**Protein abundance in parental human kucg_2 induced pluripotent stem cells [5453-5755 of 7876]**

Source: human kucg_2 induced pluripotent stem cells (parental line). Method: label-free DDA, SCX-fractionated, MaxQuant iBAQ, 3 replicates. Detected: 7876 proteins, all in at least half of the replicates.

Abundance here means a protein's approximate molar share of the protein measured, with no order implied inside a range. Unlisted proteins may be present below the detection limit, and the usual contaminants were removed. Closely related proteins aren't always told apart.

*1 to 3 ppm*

| Gene name | Protein |
| --- | --- |
| ABAT | 4-aminobutyrate aminotransferase, mitochondrial |
| ABCB6 | ATP-binding cassette sub-family B member 6 |
| ACBD5 | Acyl-CoA-binding domain-containing protein 5 |
| ADGRL2 | Adhesion G protein-coupled receptor L2 |
| ALDH5A1 | Succinate-semialdehyde dehydrogenase, mitochondrial |
| AMD1 | S-adenosylmethionine decarboxylase proenzyme |
| ANK2 | Ankyrin-2 |
| ANKRD10 | Ankyrin repeat domain-containing protein 10 |
| ANKRD40 | Ankyrin repeat domain-containing protein 40 |
| ANOS1 | Anosmin-1 |
| AP5S1 | AP-5 complex subunit sigma-1 |
| APAF1 | Apoptotic protease-activating factor 1 |
| APBA2 | Amyloid-beta A4 precursor protein-binding family A member 2 |
| ARAF | Serine/threonine-protein kinase A-Raf |
| ARHGAP26 | Rho GTPase-activating protein 26 |
| ARVCF | Splicing regulator ARVCF |
| ATAD2 | ATPase family AAA domain-containing protein 2 |
| ATM | Serine-protein kinase ATM |
| ATP11C | Phospholipid-transporting ATPase IG |
| ATP23 | Mitochondrial inner membrane protease ATP23 homolog |
| AUTS2 | Autism susceptibility gene 2 protein |
| B3GNT7 | UDP-GlcNAc:betaGal beta-1,3-N-acetylglucosaminyltransferase 7 |
| B4GALT5 | Beta-1,4-galactosyltransferase 5 |
| BAG1 | BAG family molecular chaperone regulator 1 |
| BBS4 | BBSome complex member BBS4 |
| BCS1L | Mitochondrial chaperone BCS1 |
| BIN1 | Myc box-dependent-interacting protein 1 |
| BMPR1A | Bone morphogenetic protein receptor type-1A |
| BRD9 | Bromodomain-containing protein 9 |
| BUD13 | BUD13 homolog |
| C1orf198 | Uncharacterized protein C1orf198 |
| C6orf47 | Uncharacterized protein C6orf47 |
| CACUL1 | CDK2-associated and cullin domain-containing protein 1 |
| CALCOCO2 | Calcium-binding and coiled-coil domain-containing protein 2 |
| CAP2 | Adenylyl cyclase-associated protein 2 |
| CAVIN3 | Caveolae-associated protein 3 |
| CCDC127 | Coiled-coil domain-containing protein 127 |
| CCDC28A | Coiled-coil domain-containing protein 28A |
| CCDC85B | Coiled-coil domain-containing protein 85B |
| CCN1 | CCN family member 1 |
| CCNY | Cyclin-Y |
| CEMIP2 | Cell surface hyaluronidase CEMIP2 |
| CFAP97 | Cilia- and flagella-associated protein 97 |
| CHCHD6 | MICOS complex subunit MIC25 |
| CHPF | Chondroitin sulfate synthase 2 |
| CHUK | Inhibitor of nuclear factor kappa-B kinase subunit alpha |
| CHURC1-FNTB | Protein farnesyltransferase subunit beta |
| CLDN10 | Claudin-10 |
| CLGN | Calmegin |
| CLIP1 | CAP-Gly domain-containing linker protein 1 |
| CNNM2 | Metal transporter CNNM2 |
| CNOT6 | CCR4-NOT transcription complex subunit 6 |
| CNPY4 | Protein canopy homolog 4 |
| COA1 | Cytochrome c oxidase assembly factor 1 homolog |
| COG2 | Conserved oligomeric Golgi complex subunit 2 |
| COMMD5 | COMM domain-containing protein 5 |
| COQ7 | NADPH-dependent 3-demethoxyubiquinone 3-hydroxylase, mitochondrial |
| COX11 | Cytochrome c oxidase assembly protein COX11, mitochondrial |
| COX15 | Heme A synthase COX15 |
| CPLX1 | Complexin-1 |
| CRBN | Protein cereblon |
| CREBBP | CREB-binding protein |
| CROT | Peroxisomal carnitine O-octanoyltransferase |
| CSNK1G2 | Casein kinase I isoform gamma-2 |
| CST1/CST2/CST4 | Cystatin-SN |
| CXCL12 | Stromal cell-derived factor 1 |
| DCP1A | mRNA-decapping enzyme 1A |
| DCP1B | mRNA-decapping enzyme 1B |
| DEPDC1B | DEP domain-containing protein 1B |
| DERPC | Decreased expression in renal and prostate cancer protein |
| DHRS11 | Dehydrogenase/reductase SDR family member 11 |
| DIS3L2 | DIS3-like exonuclease 2 |
| DNAJB14 | DnaJ homolog subfamily B member 14 |
| DNAJB4 | DnaJ homolog subfamily B member 4 |
| DNAJC16 | DnaJ homolog subfamily C member 16 |
| DNTTIP1 | Deoxynucleotidyltransferase terminal-interacting protein 1 |
| DPPA2 | Developmental pluripotency-associated protein 2 |
| DPY19L1 | Protein C-mannosyl-transferase DPY19L1 |
| DTWD1 | tRNA-uridine aminocarboxypropyltransferase 1 |
| DTWD2 | tRNA-uridine aminocarboxypropyltransferase 2 |
| DUSP11 | RNA/RNP complex-1-interacting phosphatase |
| DVL3 | Segment polarity protein dishevelled homolog DVL-3 |
| EGLN1 | Egl nine homolog 1 |
| ELF2 | ETS-related transcription factor Elf-2 |
| ELP4 | Elongator complex protein 4 |
| ELP5 | Elongator complex protein 5 |
| ELP6 | Elongator complex protein 6 |
| EMC9 | ER membrane protein complex subunit 9 |
| ERICH1 | Glutamate-rich protein 1 |
| FABP6 | Gastrotropin |
| FAM184B | Protein FAM184B |
| FAM210B | Protein FAM210B, mitochondrial |
| FAM221A | Protein FAM221A |
| FBXL6 | F-box/LRR-repeat protein 6 |
| FGD6 | FYVE, RhoGEF and PH domain-containing protein 6 |
| FLNC | Filamin-C |
| FNDC3A | Fibronectin type-III domain-containing protein 3A |
| FNDC3B | Fibronectin type III domain-containing protein 3B |
| FOXJ3 | Forkhead box protein J3 |
| FOXP4 | Forkhead box protein P4 |
| FRA10AC1 | Protein FRA10AC1 |
| GALNS | N-acetylgalactosamine-6-sulfatase |
| GALT | Galactose-1-phosphate uridylyltransferase |
| GCC1 | GRIP and coiled-coil domain-containing protein 1 |
| GCFC2 | Intron Large complex component GCFC2 |
| GCNT2 | N-acetyllactosaminide beta-1,6-N-acetylglucosaminyl-transferase |
| GGA1 | ADP-ribosylation factor-binding protein GGA1 |
| GGT1/GGT3P/GGT2P | Glutathione hydrolase 1 proenzyme |
| GGT7 | Glutathione hydrolase 7 |
| GNE | Bifunctional UDP-N-acetylglucosamine 2-epimerase/N-acetylmannosamine kinase |
| H1-1 | Histone H1.1 |
| HDDC3 | Guanosine-3',5'-bis(diphosphate) 3'-pyrophosphohydrolase MESH1 |
| HDHD3 | Haloacid dehalogenase-like hydrolase domain-containing protein 3 |
| HINT3 | Adenosine 5'-monophosphoramidase HINT3 |
| HIP1R | Huntingtin-interacting protein 1-related protein |
| INPP5B | Type II inositol 1,4,5-trisphosphate 5-phosphatase |
| INTS8 | Integrator complex subunit 8 |
| IP6K1 | Inositol hexakisphosphate kinase 1 |
| IQGAP3 | Ras GTPase-activating-like protein IQGAP3 |
| ITFG2 | KICSTOR complex protein ITFG2 |
| ITPR2 | Inositol 1,4,5-trisphosphate-gated calcium channel ITPR2 |
| KCNN3/KCNN2 | Small conductance calcium-activated potassium channel protein 3 |
| KDELR2 | ER lumen protein-retaining receptor 2 |
| KIAA2013 | Uncharacterized protein KIAA2013 |
| KIDINS220 | Kinase D-interacting substrate of 220 kDa |
| KLF3 | Krueppel-like factor 3 |
| KLHDC3 | Kelch domain-containing protein 3 |
| KMT2C | Histone-lysine N-methyltransferase 2C |
| KXD1 | KxDL motif-containing protein 1 |
| LNPK | Endoplasmic reticulum junction formation protein lunapark |
| LRCH4 | Leucine-rich repeat and calponin homology domain-containing protein 4 |
| LRR1 | Leucine-rich repeat protein 1 |
| LRRC42 | Leucine-rich repeat-containing protein 42 |
| LYPLAL1 | Lysophospholipase-like protein 1 |
| MAP2K4 | Dual specificity mitogen-activated protein kinase kinase 4 |
| MAPK9 | Mitogen-activated protein kinase 9 |
| MAPKAP1 | Target of rapamycin complex 2 subunit MAPKAP1 |
| MAPKAPK5 | MAP kinase-activated protein kinase 5 |
| MARS2 | Methionine--tRNA ligase, mitochondrial |
| MCPH1 | Microcephalin |
| MEAK7 | MTOR-associated protein MEAK7 |
| MLLT1 | Protein ENL |
| MLX | Max-like protein X |
| MLYCD | Malonyl-CoA decarboxylase, mitochondrial |
| MMP15 | Matrix metalloproteinase-15 |
| MPND | MPN domain-containing protein |
| MPP1 | 55 kDa erythrocyte membrane protein |
| MSRB1 | Methionine-R-sulfoxide reductase B1 |
| MTCL2 | Microtubule cross-linking factor 2 |
| MTIF2 | Translation initiation factor IF-2, mitochondrial |
| MYO1D | Unconventional myosin-Id |
| NADK2 | NAD kinase 2, mitochondrial |
| NAXD | ATP-dependent (S)-NAD(P)H-hydrate dehydratase |
| NCAPH2 | Condensin-2 complex subunit H2 |
| NCOR1 | Nuclear receptor corepressor 1 |
| NDRG4 | Protein NDRG4 |
| NDUFAF1 | Complex I intermediate-associated protein 30, mitochondrial |
| NEK7 | Serine/threonine-protein kinase Nek7 |
| NEMP1 | Nuclear envelope integral membrane protein 1 |
| NHERF2 | Na(+)/H(+) exchange regulatory cofactor NHE-RF2 |
| NPEPL1 | Probable aminopeptidase NPEPL1 |
| NSUN6 | tRNA (cytosine(72)-C(5))-methyltransferase NSUN6 |
| OCRL | Inositol polyphosphate 5-phosphatase OCRL |
| PAN3 | PAN2-PAN3 deadenylation complex subunit PAN3 |
| PAPOLG | Poly(A) polymerase gamma |
| PCDHA6/PCDHA10/PCDHA7/… | Protocadherin alpha-6 |
| PCIF1 | mRNA (2'-O-methyladenosine-N(6)-)-methyltransferase |
| PECR | Peroxisomal trans-2-enoyl-CoA reductase |
| PEX1 | Peroxisomal ATPase PEX1 |
| PEX16 | Peroxisomal membrane protein PEX16 |
| PEX2 | Peroxisome biogenesis factor 2 |
| PGAP4 | GPI-N-acetylgalactosamine transferase PGAP4 |
| PHKB | Phosphorylase b kinase regulatory subunit beta |
| PICK1 | PRKCA-binding protein |
| PLA2G3 | Group 3 secretory phospholipase A2 |
| PLD2 | Phospholipase D2 |
| POMT1 | Protein O-mannosyl-transferase 1 |
| PRKAR1B | cAMP-dependent protein kinase type I-beta regulatory subunit |
| PRKD1 | Serine/threonine-protein kinase D1 |
| PRKRIP1 | PRKR-interacting protein 1 |
| PRNP | Major prion protein |
| PTPN13 | Tyrosine-protein phosphatase non-receptor type 13 |
| PTPRK | Receptor-type tyrosine-protein phosphatase kappa |
| RAB28 | Ras-related protein Rab-28 |
| RAB32 | Ras-related protein Rab-32 |
| RAB4B | Ras-related protein Rab-4B |
| RABGAP1L | Rab GTPase-activating protein 1-like |
| RABGEF1 | Rab5 GDP/GTP exchange factor |
| RAD18 | E3 ubiquitin-protein ligase RAD18 |
| RANBP10 | Ran-binding protein 10 |
| RAPH1 | Ras-associated and pleckstrin homology domains-containing protein 1 |
| RASEF | Ras and EF-hand domain-containing protein |
| RB1CC1 | RB1-inducible coiled-coil protein 1 |
| RBBP6 | E3 ubiquitin-protein ligase RBBP6 |
| RBM45 | RNA-binding protein 45 |
| RCOR3 | REST corepressor 3 |
| RELA | Transcription factor p65 |
| RIPK2 | Receptor-interacting serine/threonine-protein kinase 2 |
| RIPOR1 | Rho family-interacting cell polarization regulator 1 |
| RNF41 | E3 ubiquitin-protein ligase NRDP1 |
| RPS6KA3 | Ribosomal protein S6 kinase alpha-3 |
| RPS6KB2 | Ribosomal protein S6 kinase beta-2 |
| RPUSD1 | RNA pseudouridylate synthase domain-containing protein 1 |
| RSAD1 | Radical S-adenosyl methionine domain-containing protein 1, mitochondrial |
| S100PBP | S100P-binding protein |
| SACS | Sacsin |
| SCNM1 | Sodium channel modifier 1 |
| SEL1L | Protein sel-1 homolog 1 |
| SEMA4C | Semaphorin-4C |
| SENP2 | Sentrin-specific protease 2 |
| SERPING1 | Plasma protease C1 inhibitor |
| SGF29 | SAGA-associated factor 29 |
| SH3BP4 | SH3 domain-binding protein 4 |
| SH3BP5L | SH3 domain-binding protein 5-like |
| SIPA1L3 | Signal-induced proliferation-associated 1-like protein 3 |
| SLAIN2 | SLAIN motif-containing protein 2 |
| SLC12A2 | Solute carrier family 12 member 2 |
| SLC17A5 | Sialin |
| SLC1A3 | Excitatory amino acid transporter 1 |
| SLC25A12 | Electrogenic aspartate/glutamate antiporter SLC25A12, mitochondrial |
| SLC2A8 | Solute carrier family 2, facilitated glucose transporter member 8 |
| SLC30A5 | Proton-coupled zinc antiporter SLC30A5 |
| SLC35F6 | Solute carrier family 35 member F6 |
| SMAD5 | Mothers against decapentaplegic homolog 5 |
| SOWAHC | Ankyrin repeat domain-containing protein SOWAHC |
| SP2 | Transcription factor Sp2 |
| SPATS2 | Spermatogenesis-associated serine-rich protein 2 |
| SRSF12 | Serine/arginine-rich splicing factor 12 |
| ST14 | Suppressor of tumorigenicity 14 protein |
| ST6GALNAC3 | Alpha-N-acetylgalactosaminide alpha-2,6-sialyltransferase 3 |
| STARD10 | START domain-containing protein 10 |
| STX17 | Syntaxin-17 |
| SULT1A4/SULT1A3 | Sulfotransferase 1A4 |
| SYN1 | Synapsin-1 |
| TADA1 | Transcriptional adapter 1 |
| TBC1D9B | TBC1 domain family member 9B |
| TCEAL2 | Transcription elongation factor A protein-like 2 |
| TCF7L2 | Transcription factor 7-like 2 |
| TEAD3 | Transcriptional enhancer factor TEF-5 |
| TERF2 | Telomeric repeat-binding factor 2 |
| TFAP4 | Transcription factor AP-4 |
| TGFBR1 | TGF-beta receptor type-1 |
| TGFBRAP1 | Transforming growth factor-beta receptor-associated protein 1 |
| TGIF2 | Homeobox protein TGIF2 |
| THADA | tRNA (32-2'-O)-methyltransferase regulator THADA |
| THTPA | Thiamine-triphosphatase |
| THUMPD2 | U6 snRNA (guanine-N(2))-methyltransferase THUMPD2 |
| TIMP1 | Metalloproteinase inhibitor 1 |
| TLK1 | Serine/threonine-protein kinase tousled-like 1 |
| TMED8 | Protein TMED8 |
| TMEM65 | Transmembrane protein 65 |
| TMT1B | Thiol S-methyltransferase TMT1B |
| TMX4 | Thioredoxin-related transmembrane protein 4 |
| TNKS | Poly [ADP-ribose] polymerase tankyrase-1 |
| TOM1L1 | TOM1-like protein 1 |
| TOP3B | DNA topoisomerase 3-beta-1 |
| TOPBP1 | DNA topoisomerase 2-binding protein 1 |
| TOR3A | Torsin-3A |
| TPD52L1 | Tumor protein D53 |
| TPRG1L | Tumor protein p63-regulated gene 1-like protein |
| TRIM11 | E3 ubiquitin-protein ligase TRIM11 |
| TRIO | Triple functional domain protein |
| TRMT61B | tRNA (adenine(58)-N(1))-methyltransferase, mitochondrial |
| TSEN54 | tRNA-splicing endonuclease subunit Sen54 |
| TYSND1 | Peroxisomal leader peptide-processing protease |
| TYW5 | tRNA wybutosine-synthesizing protein 5 |
| UBE2J1 | Ubiquitin-conjugating enzyme E2 J1 |
| UBXN6 | UBX domain-containing protein 6 |
| USF2 | Upstream stimulatory factor 2 |
| USP38 | Ubiquitin carboxyl-terminal hydrolase 38 |
| UST | Uronyl 2-sulfotransferase |
| VAV2 | Guanine nucleotide exchange factor VAV2 |
| VEZT | Vezatin |
| VPS35L | VPS35 endosomal protein-sorting factor-like |
| VPS39 | Vam6/Vps39-like protein |
| VPS41 | Vacuolar protein sorting-associated protein 41 homolog |
| VRK3 | Serine/threonine-protein kinase VRK3 |
| WDR62 | WD repeat-containing protein 62 |
| WDR91 | WD repeat-containing protein 91 |
| WIPI2 | WD repeat domain phosphoinositide-interacting protein 2 |
| XIAP | E3 ubiquitin-protein ligase XIAP |
| XIRP2 | Xin actin-binding repeat-containing protein 2 |
| XRN1 | 5'-3' exoribonuclease 1 |
| YAE1 | Protein YAE1 homolog |
| ZBTB2 | Zinc finger and BTB domain-containing protein 2 |
| ZC3H3 | Zinc finger CCCH domain-containing protein 3 |
| ZDHHC13 | Palmitoyltransferase ZDHHC13 |
| ZFAND1 | AN1-type zinc finger protein 1 |
| ZFHX3 | Zinc finger homeobox protein 3 |
| ZFHX4 | Zinc finger homeobox protein 4 |
| ZIC5 | Zinc finger protein ZIC 5 |
| ZKSCAN8 | Zinc finger protein with KRAB and SCAN domains 8 |
| ZMIZ2 | Zinc finger MIZ domain-containing protein 2 |
| ZMYM1 | Zinc finger MYM-type protein 1 |
| ZNF106 | Zinc finger protein 106 |
| ZNF114 | Zinc finger protein 114 |
| ZNF644 | Zinc finger protein 644 |
| ZNF740 | Zinc finger protein 740 |
| ZNF765 | Zinc finger protein 765 |
| ZNF768 | Zinc finger protein 768 |
| ZNHIT1 | Zinc finger HIT domain-containing protein 1 |
| ZNHIT6 | Box C/D snoRNA protein 1 |
| ZSCAN21 | Zinc finger and SCAN domain-containing protein 21 |